## Arabidopsis thaliana GPCR-type G protein 2 (GTG2)

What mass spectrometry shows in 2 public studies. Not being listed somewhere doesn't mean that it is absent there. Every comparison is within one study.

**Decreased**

• seeds of Arabidopsis thaliana accession Col-0; imbibed (48 h) vs after-ripened seeds, monosomal fraction: 7.2× (n=3)
• seeds of Arabidopsis thaliana accession Cvi-0; imbibed (48 h) vs after-ripened seeds, monosomal fraction: 3.8× (n=3)

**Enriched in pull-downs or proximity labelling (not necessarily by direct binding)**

• streptavidin pull-downs from roots of Arabidopsis thaliana seedlings fed biotin; CASP1-TurboID vs cytosolic TurboID: quantified only in CASP1-TurboID (n=3)
• streptavidin pull-downs from roots of Arabidopsis thaliana seedlings fed biotin; CASP1-TurboID vs plasma membrane TurboID (SYP122): quantified only in CASP1-TurboID (n=3)